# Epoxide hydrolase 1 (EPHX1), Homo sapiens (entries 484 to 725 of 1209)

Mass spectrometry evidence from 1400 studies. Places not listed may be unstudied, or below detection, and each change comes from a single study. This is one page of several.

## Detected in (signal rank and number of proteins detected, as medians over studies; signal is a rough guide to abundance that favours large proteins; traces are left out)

* monocyte-derived mature dendritic cells — rank 1100 of 3900 (1 study)
* iPSC-derived podocytes — rank 1100 of 3400 (1 study)
* pluripotent stem cells — rank 1400 of 5600 (1 study)
* HPNE cells — rank 1300 of 4900 (1 study)
* HCT116 cells — rank 1300 of 5400 (32 studies, middle half 1100 to 1600)
* NCI-H2030 cells — rank 1400 of 5600 (2 studies, 1200 to 1600)
* A673 cells — rank 1400 of 5900 (2 studies)
* AC16 cells — rank 1500 of 6500 (2 studies, 1300 to 1700)
* monocyte-derived mature dendritic cells (Homo sapiens with Human alphaherpesvirus 2) — rank 1100 of 3900 (1 study)
* NCH82 cells — rank 940 of 2600 (1 study)
* monocyte-derived mature dendritic cells (Homo sapiens with Human alphaherpesvirus 1) — rank 1200 of 3900 (1 study)
* dermal microvascular endothelial cells — rank 1500 of 6700 (2 studies, 1500 to 1600)
* EBC-1 cells — rank 1600 of 7100 (1 study)
* colorectal adenoma — rank 1400 of 5200 (2 studies, 1200 to 1500)
* endometrial stromal cells — rank 670 of 1300 (1 study)
* fibroblasts (Homo sapiens with human cytomegalovirus) — rank 1500 of 6600 (1 study)
* PeTa cells — rank 1100 of 3700 (1 study)
* intervertebral disc — rank 710 of 1400 (1 study)
* SW1990 cells — rank 1600 of 7000 (1 study)
* circulating osteoprogenitor cells — rank 1000 of 2900 (1 study)
* endothelial colony forming cells — rank 1700 of 8300 (1 study)
* THP-1 cells — rank 1400 of 5000 (16 studies, middle half 1200 to 1800)
* Huh7 cells (Homo sapiens with Zika virus) — rank 820 of 1800 (1 study)
* RMG-1 cells — rank 970 of 2500 (1 study)
* MM.1S cells — rank 1400 of 5400 (7 studies, 770 to 1700)
* Caki-1 cells — rank 800 of 1700 (2 studies, 790 to 810)
* SK-MEL-28 cells — rank 1600 of 7000 (2 studies, 1400 to 1800)
* MRC-5 cells (Homo sapiens with Simian adenovirus Y25 with Severe acute respiratory syndrome coronavirus 2) — rank 1500 of 5900 (1 study)
* RT-112 cells — rank 980 of 2600 (2 studies, 420 to 1500)
* iPSC-derived cardiomyocyte differentiation culture — rank 1300 of 4400 (1 study)
* 1BR3-hTERT cells — rank 1700 of 7400 (1 study)
* pancreatic cancer cell lines — rank 1200 of 3500 (1 study)
* BT12 cells — rank 960 of 2400 (1 study)
* olfactory neuroepithelial cells — rank 1100 of 2900 (1 study)
* dorsolateral prefrontal cortex — rank 1100 of 2800 (1 study)
* BJ fibroblasts — rank 1000 of 2500 (1 study)
* endothelial cells — rank 1300 of 4300 (1 study)
* amygdala — rank 830 of 1700 (1 study)
* HT-1080 cells — rank 1600 of 6600 (4 studies, 1100 to 2100)
* intracellular in epithelial cells (Pseudomonas aeruginosa with Homo sapiens) — rank 1300 of 4200 (1 study)
* hippocampal graft (Homo sapiens with Mus musculus) — rank 1800 of 7600 (1 study)
* follicular fluid — rank 630 of 980 (1 study)
* bronchial epithelial cells (Homo sapiens with Severe acute respiratory syndrome-related coronavirus) — rank 1500 of 5400 (1 study)
* saliva (microbial community with Homo sapiens) — rank 680 of 1100 (1 study)
* head and neck squamous cell carcinoma tumor — rank 2000 of 9200 (1 study)
* K029A cells — rank 1700 of 6600 (1 study)
* infected red blood cells (Plasmodium falciparum with Homo sapiens) — rank 890 of 1900 (1 study)
* ovarian clear cell carcinoma cells — rank 1600 of 6100 (1 study)
* neutrophils — rank 1100 of 3100 (4 studies, 550 to 1300)
* MRC-5 cells — rank 1200 of 3500 (3 studies, 690 to 1400)
* dermal lymphatic endothelial cells — rank 1400 of 4600 (1 study)
* SK-MEL-239 cells — rank 1400 of 4700 (1 study)
* Huh-7 Lunet cells — rank 1100 of 2700 (1 study)
* EA.hy926 cells — rank 1900 of 7900 (2 studies, 680 to 3100)
* Huh7 cells (Homo sapiens with Poliovirus) — rank 890 of 1800 (1 study)
* alveolar type 2 epithelial cells — rank 1100 of 2600 (1 study)
* PSN1 cells — rank 2000 of 8900 (1 study)
* Panc-1 cells — rank 1700 of 6600 (5 studies, 1400 to 2400)
* umbilical vein endothelial cells — rank 1600 of 5600 (4 studies, 1000 to 3100)
* RCC4 cells — rank 1700 of 6300 (1 study)
* Ewing sarcoma xenograft tumors (Homo sapiens with Mus musculus) — rank 1600 of 5600 (1 study)
* BxPC-3 cells — rank 1200 of 3400 (2 studies)
* BJ-5ta cells — rank 1700 of 6400 (1 study)
* stem cell-derived cardiomyocyte aggregates — rank 1400 of 4000 (1 study)
* T24 cells — rank 1600 of 5700 (3 studies, 1100 to 2200)
* peripheral blood leukemia cells — rank 1600 of 5600 (3 studies, 1600 to 2100)
* giant cell tumor of bone cells — rank 1800 of 7000 (1 study)
* ascending colon — rank 1000 of 2300 (1 study)
* A2780 cells — rank 1900 of 7300 (3 studies, 730 to 4100)
* hTERT RPE-1 cells — rank 1800 of 7100 (3 studies, 1600 to 3200)
* H1975 cells — rank 1200 of 3000 (1 study)
* tonsil — rank 1500 of 5000 (1 study)
* pheochromocytoma cells — rank 1300 of 3600 (1 study)
* ABC-1 cells — rank 1300 of 3300 (1 study)
* iPSC-derived dopaminergic neurons — rank 2100 of 8800 (1 study)
* bone marrow plasma cells — rank 1600 of 4900 (2 studies, 820 to 2300)
* HPAC cells — rank 1100 of 2400 (3 studies, 760 to 1200)
* U937 cells — rank 1600 of 5400 (4 studies, 1400 to 2900)
* SK-N-SH cells (Homo sapiens with West Nile virus) — rank 1300 of 3200 (1 study)
* peripheral blood leukocytes — rank 1400 of 4100 (1 study)
* prefrontal cortex — rank 910 of 1600 (3 studies, 400 to 1100)
* A375 cells — rank 1800 of 6100 (11 studies, middle half 1400 to 3000)
* N/TERT-1 keratinocytes — rank 1900 of 6900 (1 study)
* peripheral blood AML blasts — rank 1700 of 5500 (1 study)
* RD cells — rank 2000 of 7700 (2 studies, 1200 to 2700)
* bronchial epithelial cells (Homo sapiens with Severe acute respiratory syndrome coronavirus 2) — rank 1700 of 5400 (1 study)
* Expi293F cells — rank 1300 of 3400 (1 study)
* HFFF-TERT fibroblasts — rank 1900 of 6900 (2 studies, 1800 to 1900)
* HFFF-TERT fibroblasts (Homo sapiens with Human betaherpesvirus 5) — rank 1900 of 7000 (2 studies, 1300 to 2500)
* low-grade serous ovarian carcinoma cell lines — rank 1700 of 5500 (1 study)
* dental pulp stem cells — rank 1500 of 4400 (1 study)
* monocytes (Homo sapiens with Zika virus) — rank 1200 of 2800 (1 study)
* OCI-AML5 cells — rank 1800 of 5900 (1 study)
* QBI-293 cells — rank 1900 of 7000 (1 study)
* SUIT-2 cells — rank 1100 of 2500 (1 study)
* MCF7 and T47D cells — rank 2000 of 7400 (1 study)
* urine — rank 1100 of 2300 (1 study)
* mesenchymal stem cells — rank 1600 of 4800 (4 studies, 180 to 4200)
* epidermis — rank 880 of 1400 (2 studies, 330 to 1400)
* coronary artery endothelial cells — rank 1500 of 3900 (2 studies, 1300 to 1700)
* left atrial appendage — rank 1100 of 2200 (1 study)
* NCI-H1650 cells — rank 1400 of 3300 (1 study)
* AML blasts — rank 1800 of 5800 (2 studies, 1700 to 1900)
* OPM-2 cells — rank 2100 of 8100 (1 study)
* uterine fluid — rank 1200 of 2400 (1 study)
* HFFF-TERT fibroblasts (Homo sapiens with Vaccinia virus) — rank 2000 of 6900 (2 studies)
* SKM-1 cells — rank 1800 of 6000 (1 study)
* RPTEC/TERT1 cells — rank 1500 of 4000 (1 study)
* SW620 cells — rank 2000 of 6500 (5 studies, 1200 to 2400)
* H460 cells — rank 1700 of 4800 (2 studies, 160 to 3200)
* tear fluid — rank 1400 of 3200 (2 studies, 730 to 2000)
* OE33 cells — rank 1600 of 4600 (2 studies, 720 to 2600)
* spleen — rank 1400 of 3200 (1 study)
* telencephalic organoids — rank 1900 of 5900 (1 study)
* H1299 cells — rank 2100 of 7300 (3 studies, 1500 to 3000)
* osteosarcoma cells — rank 2100 of 7100 (1 study)
* WaGa cells (Homo sapiens with Merkel cell polyomavirus) — rank 1600 of 4200 (1 study)
* HCC827 cells — rank 1700 of 4500 (2 studies, 660 to 2600)
* LM3 cells — rank 1800 of 5300 (1 study)
* terminal ileum — rank 970 of 1500 (1 study)
* distal colon — rank 990 of 1600 (1 study)
* proximal colon — rank 980 of 1600 (1 study)
* SNU-C5 cells (Homo sapiens with Escherichia coli) — rank 2400 of 9100 (1 study)
* HFFF-TERT fibroblasts (Homo sapiens with human cytomegalovirus) — rank 1900 of 5800 (1 study)
* SF188 cells — rank 1300 of 2800 (1 study)
* iPSC-derived cortical neurons — rank 1900 of 5500 (2 studies, 950 to 2800)
* iPSC-derived neural cells — rank 2300 of 8300 (1 study)
* neural progenitor cells — rank 2000 of 6500 (4 studies, 1200 to 2400)
* stratum corneum — rank 1500 of 3500 (1 study)
* iPSC-derived microglia — rank 1800 of 4800 (4 studies, 120 to 3800)
* NB4 cells — rank 2000 of 6000 (1 study)
* JSQ-3 cells — rank 1500 of 3300 (1 study)
* AML cells — rank 2000 of 6000 (3 studies, 1400 to 2200)
* H226 cells — rank 1400 of 3100 (1 study)
* gingiva — rank 980 of 1400 (1 study)
* EGI-1 cells — rank 2000 of 5800 (1 study)
* SK-N-SH cells (Homo sapiens with Japanese encephalitis virus) — rank 1500 of 3200 (1 study)
* EOL-1 cells — rank 2000 of 5900 (1 study)
* cholangiocytes — rank 2200 of 7500 (1 study)
* myoblasts — rank 1500 of 3400 (1 study)
* iPSC-derived endothelial cells — rank 2100 of 6700 (1 study)
* HK-2 cells (Homo sapiens with Severe acute respiratory syndrome coronavirus 2) — rank 1700 of 4300 (1 study)
* trophectoderm-like cells — rank 2400 of 8600 (1 study)
* HMEC-1 cells — rank 1500 of 3300 (1 study)
* breast cell lines — rank 1300 of 2300 (1 study)
* MV4-11 cells — rank 2100 of 6300 (6 studies, 1300 to 2700)
* MDA-MB-231-LM2 cells — rank 2000 of 5600 (1 study)
* SNU-C5 cells — rank 2400 of 8000 (1 study)
* LM2 cells — rank 2300 of 7400 (1 study)
* myoblasts (Homo sapiens with Zika virus) — rank 1500 of 3300 (1 study)
* KM12 cells — rank 2000 of 5500 (2 studies, 1400 to 2600)
* cortical neurons — rank 1200 of 2200 (1 study)
* OVCAR-8 cells — rank 2100 of 6300 (2 studies, 1200 to 3100)
* colorectal cancer organoids — rank 1800 of 4600 (4 studies, 630 to 2100)
* Ewing sarcoma cells — rank 2300 of 7300 (1 study)
* MelJuSo cells — rank 1900 of 5000 (2 studies, 1400 to 2400)
* intermediate monocytes — rank 1800 of 4100 (1 study)
* SK-N-SH cells — rank 1600 of 3300 (1 study)
* myotubes — rank 1400 of 2500 (3 studies, 1300 to 1400)
* cultured breast cell line — rank 2300 of 6900 (1 study)
* HUVEC-CS cells — rank 2100 of 5900 (1 study)
* Merkel cell carcinoma xenograft tumor (Homo sapiens with Mus musculus) — rank 2900 of 11000 (1 study)
* CHP-212 cells — rank 1200 of 1900 (1 study)
* limbal epithelial stem cells — rank 1800 of 4100 (1 study)
* SH-SY5Y cells — rank 2400 of 7500 (7 studies, 600 to 4500)
* RPE1 cells — rank 1600 of 3000 (5 studies, 300 to 1900)
* SET-2 cells — rank 2200 of 5900 (1 study)
* K562 cells — rank 2300 of 6500 (16 studies, middle half 1900 to 3000)
* transplanted colon organoids — rank 2000 of 4700 (1 study)
* HMy2.C1R cells — rank 2500 of 7700 (1 study)
* RKO cells — rank 2400 of 6500 (6 studies, 1900 to 3300)
* PLB-985 cells — rank 2300 of 5900 (1 study)
* SK-MEL-2 cells — rank 2400 of 6600 (1 study)
* THP-1 cells (Homo sapiens with Mycobacterium marinum) — rank 1600 of 3100 (1 study)
* VM-Cub-1 cells — rank 1500 of 2400 (1 study)
* urothelial cells — rank 2600 of 7500 (1 study)
* brain organoids (Homo sapiens with Oropouche virus) — rank 2200 of 5200 (1 study)
* LUHMES cells — rank 2100 of 4700 (2 studies, 1200 to 2900)
* GP2d cells — rank 2400 of 6200 (1 study)
* A431 cells — rank 2700 of 7900 (3 studies, 2200 to 3200)
* urothelial cells (Homo sapiens with BK polyomavirus) — rank 2600 of 7500 (1 study)
* SIG-M5 cells — rank 2300 of 5800 (1 study)
* HCT-15 cells — rank 2300 of 5900 (2 studies, 340 to 4400)
* 451Lu cells — rank 1900 of 4000 (1 study)
* neurons — rank 2400 of 5800 (1 study)
* DAOY cells — rank 2400 of 5900 (2 studies, 1800 to 3000)
* ACH-3P cells — rank 1600 of 2600 (1 study)
* double-positive cells — rank 2400 of 5800 (1 study)
* Kasumi-1 cells — rank 2300 of 5200 (2 studies, 2100 to 2600)
* peripheral blood mononuclear cells — rank 2600 of 6300 (3 studies, 1700 to 3500)
* SCC13 cells — rank 2200 of 4400 (1 study)
* WM-266-4 cells — rank 1600 of 2500 (1 study)
* choroid plexus organoids — rank 2600 of 6300 (1 study)
* keratinocytes — rank 2200 of 4400 (2 studies, 1100 to 3300)
* ACHN cells — rank 1900 of 3400 (1 study)
* SQ20B cells — rank 1900 of 3200 (1 study)
* MM6 cells — rank 2600 of 5900 (1 study)
* BLM cells — rank 2900 of 7700 (1 study)
* mesangial cells — rank 2800 of 6800 (1 study)
* MO3.13 cells — rank 1900 of 3100 (1 study)
* Mono-Mac-6 cells — rank 2600 of 6000 (1 study)
* 92-1 cells — rank 1800 of 2900 (1 study)
* BT40 cells — rank 2300 of 4600 (1 study)
* SK-MEL-147 cells — rank 3000 of 8000 (1 study)
* MOLT-4 cells — rank 2600 of 6100 (1 study)
* OMM2.5 cells — rank 2000 of 3400 (1 study)
* cancer cell lines — rank 2800 of 6900 (2 studies, 1500 to 4100)
* HEL cells — rank 2500 of 5500 (1 study)
* adipose-derived stem cells — rank 1900 of 3100 (1 study)
* HMC3 cells — rank 3100 of 8100 (2 studies, 3100 to 3200)
* LX-2 cells — rank 3000 of 7300 (2 studies, 2300 to 3600)
* neural stem cells — rank 3200 of 8400 (2 studies)
* 143B cells — rank 2300 of 4500 (1 study)
* Flp-In 293 cells — rank 3100 of 7700 (1 study)
* leukemic stem/progenitor cells — rank 3100 of 7800 (1 study)
* A1847 cells — rank 2300 of 4400 (1 study)
* UM-UC-3 cells — rank 2500 of 5200 (1 study)
* CD34+ bone marrow cells — rank 2300 of 4100 (1 study)
* TEX cells — rank 2900 of 6800 (1 study)
* low-density neutrophils — rank 2000 of 3100 (1 study)
* DKFZ-BT40 cells — rank 2700 of 5600 (1 study)
* tumor-associated macrophages — rank 2400 of 4700 (2 studies, 380 to 4500)
* QH cells — rank 2100 of 3500 (1 study)
* imBMEP-A cells — rank 2100 of 3500 (1 study)
* epidermal keratinocytes — rank 2100 of 3400 (2 studies, 1900 to 2200)
* pluripotent stem cell-derived neurons — rank 2300 of 4100 (1 study)
* colon cancer cells — rank 2800 of 6100 (1 study)
* trophectoderm stem cells — rank 2000 of 3000 (1 study)
* HGEK-16 gingival keratinocytes (Homo sapiens with Aggregatibacter aphrophilus) — rank 2100 of 3300 (1 study)
* CHME3 cells — rank 2300 of 3800 (1 study)
* ME-1 cells — rank 2800 of 5800 (1 study)
* pleura — rank 2800 of 5500 (1 study)
* embryoid bodies — rank 3300 of 7200 (1 study)
* Jurkat cells — rank 3300 of 7100 (10 studies, middle half 1900 to 4400)
* T-ALL cells — rank 3400 of 7500 (1 study)
* HEK293A cells — rank 2600 of 4400 (1 study)
* OCI-AML2 cells — rank 2900 of 5200 (2 studies, 2800 to 2900)
* HGEK-16 gingival keratinocytes (Homo sapiens with Aggregatibacter actinomycetemcomitans) — rank 2300 of 3300 (1 study)
* epidermis of skin equivalent — rank 2400 of 3700 (1 study)
* PEER cells — rank 2400 of 3400 (1 study)
* SK-N-SH cells (Homo sapiens with Severe acute respiratory syndrome coronavirus 2) — rank 2800 of 4600 (1 study)
* skin-derived mast cells — rank 2600 of 4100 (1 study)